# Fbxo11 F-box only protein 11 in Mus musculus

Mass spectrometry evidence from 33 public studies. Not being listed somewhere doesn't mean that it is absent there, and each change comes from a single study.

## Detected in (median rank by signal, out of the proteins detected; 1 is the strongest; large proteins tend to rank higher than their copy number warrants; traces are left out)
• MIN6 cells | no. 4000 of 8300 (1 study)
• NIH-3T3 cells | no. 4000 of 6800 (2 studies, 3600 to 4300)
• microglia | no. 4400 of 7200 (2 studies, 4300 to 4400)
• cortical astrocytes | no. 4400 of 6500 (1 study)
• N9 microglia | no. 4300 of 6300 (1 study)
• posterior presomitic mesoderm | no. 4800 of 7800 (1 study)
• ML-1 cells | no. 4600 of 7000 (1 study)
• spinal cord macrophages | no. 5100 of 8400 (1 study)
• kidney glomerulus | no. 5400 of 8800 (1 study)
• CD8+ T cells | no. 5100 of 7800 (2 studies, 4600 to 5500)
• colon epithelial cells | no. 5300 of 7700 (1 study)
• bone marrow-derived macrophages | no. 5400 of 7800 (1 study)
• anterior presomitic mesoderm | no. 5500 of 7800 (1 study)
• striatum | no. 6100 of 8800 (1 study)
• lung | no. 6500 of 9700 (1 study)
• primary neurons | no. 6300 of 9200 (1 study)

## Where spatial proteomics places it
• nucleus, including nuclear pore complex | cortical neurons

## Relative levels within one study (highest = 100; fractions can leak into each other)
• fractions of neural stem cells: nucleus 100, whole 26, cytosol 20

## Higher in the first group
• activated vs naive, in primary B cells from mouse lymph nodes: 7× (n=3)
• LPS and IL-4 (24 h) vs naive, in CD19+ B cells sorted from lymph nodes of adult C57BL/6 mice: 3.1× (n=3)
• CD3/CD28 activation for 24 h vs non-stimulated, empty vector, in primary CD4+ T cells from mice transduced with an empty vector: 2× (n=4)
• CD3/CD28 activation for 48 h vs non-stimulated, empty vector, in primary CD4+ T cells from mice transduced with an empty vector: 2× (n=4)
• CD3/CD28 stimulation for 48 h vs not stimulated, Foxk1 knockout, in CD8+ T cells from wild-type mice: 2.3× (n=4)
• wild-type C. rodentium-attached cells (6 dpi) vs uninfected, in EpCAM+ colonic epithelial cells sorted from distal colon of C57BL/6 mice: 1.5× (n=3)
• CRM12 C. rodentium-attached cells (6 dpi) vs uninfected, in EpCAM+ colonic epithelial cells sorted from distal colon of C57BL/6 mice: 1.5× (n=3)
• 4.5 h anti-CD3 restimulation vs IL-2 only, wild type, in in vitro activated cytotoxic T lymphocytes from mouse, maintained in IL-2: 1.9× (n=4)
• CYLD-deficient vs wild-type, day 3 of reprogramming, in mouse embryonic fibroblasts and early iPSC colonies during reprogramming with Yamanaka factors: 1.5× (n=3)
• CYLD-deficient vs wild-type, day 4 of reprogramming, in mouse embryonic fibroblasts and early iPSC colonies during reprogramming with Yamanaka factors: 2.1× (n=3)
• 2i + LIF medium vs serum + LIF medium, in 46C mouse embryonic stem cells: 1.5× (n=2)
• wild-type Citrobacter rodentium infection vs uninfected, in intestinal epithelial cells isolated from the colon of mice: 1.3× (n=2)
• Slc6a6 (TauT) knockout vs wild type, in Lin-negative leukemia stem cells sorted from spleens of leukemic mice: 1.6× (n=5)
• CpG vs mock, in MutuDC dendritic cell line from mouse: 25× (n=3)
• bafilomycin A1 vs mock, in MutuDC dendritic cell line from mouse: 3.9× (n=3)

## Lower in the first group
• MYCi361 vs untreated, both activated, in primary B cells from mouse lymph nodes: 1.8× (n=3)
• cycloheximide vs none, during 4.5 h anti-CD3 restimulation, wild type, in in vitro activated cytotoxic T lymphocytes from mouse, maintained in IL-2: 3.4× (n=4)
• 200 nM halofuginone (5 h) vs untreated, in eIF2α S/S cells, in mouse embryonic fibroblasts with wild-type eIF2α (S/S): 1.5× (n=2)
• 200 nM halofuginone (5 h) vs untreated, in eIF2α A/A cells, in mouse embryonic fibroblasts with non-phosphorylatable eIF2α (S51A, A/A): 1.6× (n=2)

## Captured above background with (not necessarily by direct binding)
• IRSp53-GFP pull-down vs GFP alone, both untreated, in anti-GFP pull-downs from mouse CAD cells: quantified only in IRSp53 untreated (n=5)
• Mta2-GFP pull-down vs untagged control pull-down, in anti-GFP pull-downs from nuclear extracts of mouse E14 embryonic stem cells: quantified only in Mta2 bait (n=3, technical repeats)
• Mta2-GFP pull-down vs untagged control pull-down, both after Mbd3 deletion, in anti-GFP pull-downs from nuclear extracts of mouse E14 embryonic stem cells: quantified only in Mta2 bait Mbd3 deleted (n=3, technical repeats)
• Mta3-FLAG pull-down vs untagged control pull-down, in anti-FLAG pull-downs from nuclear extracts of mouse E14 embryonic stem cells: quantified only in Mta3 bait (n=3, technical repeats)
• SSBP1 antibody vs PABPC1 antibody, in antibody-guided proximity-labeling pull-downs from mouse RAW264.7 macrophage cells: 6.3× (n=3)

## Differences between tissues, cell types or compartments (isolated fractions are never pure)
• nucleus vs whole cell input, in mouse neural stem cells: 3.8× higher (n=4)
• nucleus vs cytosol, in mouse neural stem cells: 5× higher (n=4)

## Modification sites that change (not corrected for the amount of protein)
• S146 phosphorylation (Q7TPD1): high KCl (56 mM, 5 min) vs low KCl (5.6 mM, 5 min), in cultured hippocampal neurons from mouse embryos (DIV21): 1.5× higher (n=4)